## Dehydrogenase/reductase SDR family member 6 (Bdh2), Rattus norvegicus

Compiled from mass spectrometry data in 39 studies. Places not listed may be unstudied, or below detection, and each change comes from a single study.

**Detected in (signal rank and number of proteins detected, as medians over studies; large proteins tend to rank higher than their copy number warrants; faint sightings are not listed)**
kidney tubules	rank 460 of 5900 (1 study)
kidney	rank 490 of 4000 (6 studies, 350 to 590)
urine	rank 410 of 1900 (1 study)
cochlea	rank 650 of 2000 (1 study)
glomerulus	rank 1200 of 6200 (1 study)
ependymal cells	rank 610 of 1100 (1 study)
heart	rank 1400 of 4300 (8 studies, middle half 1200 to 2500)
bone marrow mesenchymal stromal cells	rank 2000 of 7300 (1 study)
heart left ventricle	rank 1600 of 3300 (4 studies, 1400 to 1800)
liver	rank 1800 of 3500 (4 studies, 1400 to 2600)
right ventricle	rank 2300 of 5300 (1 study)
left ventricle	rank 2400 of 5400 (1 study)
trigeminal ganglion	rank 2300 of 4800 (1 study)
lung	rank 3000 of 7600 (2 studies, 2900 to 3200)
left atrium	rank 2800 of 5600 (1 study)
right atrium	rank 2900 of 5700 (1 study)
spinal cord	rank 3100 of 5500 (4 studies, 1800 to 4800)
NR8383 cells	rank 3800 of 6000 (1 study)
neurointermediate lobe of pituitary	rank 4200 of 7400 (2 studies, 4200 to 4300)

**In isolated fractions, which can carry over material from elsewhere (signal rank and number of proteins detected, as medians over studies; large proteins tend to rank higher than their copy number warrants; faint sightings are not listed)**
outer renal cortex, depleted of abundant proteins	rank 240 of 1500 (1 study)
juxtamedullary renal cortex, depleted of abundant proteins	rank 250 of 1500 (1 study)

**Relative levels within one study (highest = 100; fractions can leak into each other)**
kidney 100, heart 11, lung 4, spleen 4, down to testis 3
kidney 100, skeletal muscle 12, lung 6, testis 3
tumor cell spheroids 100, angiotumoroids 35, microvascular fragment spheroids 16

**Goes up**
angiotumoroids of primary rat breast tumor cells co-cultured with adipose-derived microvascular fragments in low-attachment culture vs spheroids of rat adipose-derived microvascular fragments grown in low-attachment culture | angiotumoroid (tumor cells plus microvascular fragments) vs microvascular fragment spheroid | 2.2-fold (n=4)
hippocampus of 8.5-month-old male rats | NHE6 knockout vs wild type | 1.3-fold (n=7)
membrane-enriched fraction of rat L6 myoblast cell line differentiated into myotubes | 1 day of differentiation vs undifferentiated myoblasts | 1.3-fold (n=3)
membrane-enriched fraction of rat L6 myoblast cell line differentiated into myotubes | 3 days of differentiation vs undifferentiated myoblasts | 2.7-fold (n=3)
membrane-enriched fraction of rat L6 myoblast cell line differentiated into myotubes | 7-day myotubes vs undifferentiated myoblasts | 5.4-fold (n=3)

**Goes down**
angiotumoroids of primary rat breast tumor cells co-cultured with adipose-derived microvascular fragments in low-attachment culture vs spheroids of primary rat breast tumor cells grown in low-attachment culture | angiotumoroid (tumor cells plus microvascular fragments) vs tumor cell spheroid | 2.9-fold (n=4)
liver of adult female Wistar rats | pregnancy (day 18 of gestation) vs non-pregnant | 2-fold (n=7)

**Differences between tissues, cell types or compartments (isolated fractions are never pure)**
Rattus norvegicus | kidney vs lung | 27-fold higher (n=8, technical repeats)
Rattus norvegicus | kidney vs liver | quantified only in kidney (n=3)
Rattus norvegicus | tubules vs glomeruli, after ex vivo perifusion | 5.5-fold higher (n=3)
Rattus norvegicus | lung vs kidney | 19-fold lower (n=4)
Rattus norvegicus | leg muscle vs kidney | 7.8-fold lower (n=4)
Rattus norvegicus | testis vs kidney | 37-fold lower (n=4)